# Bordetella pertussis sucC – Succinate--CoA ligase [ADP-forming] subunit beta

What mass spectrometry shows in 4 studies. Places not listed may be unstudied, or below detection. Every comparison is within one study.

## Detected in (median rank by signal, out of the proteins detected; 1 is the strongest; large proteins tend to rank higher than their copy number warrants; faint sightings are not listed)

- cultured cells — #21 of 1500 (4 studies, 5 to 200)

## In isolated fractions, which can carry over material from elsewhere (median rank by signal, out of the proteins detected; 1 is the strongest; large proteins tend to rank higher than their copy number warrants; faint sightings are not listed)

- cultured cells, culture medium — #38 of 710 (1 study)

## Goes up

- Bordetella pertussis Tohama I cultured in Steiner-Scholte medium | iron-depleted vs iron-replete medium, hfq mutant | 1.6x (n=4)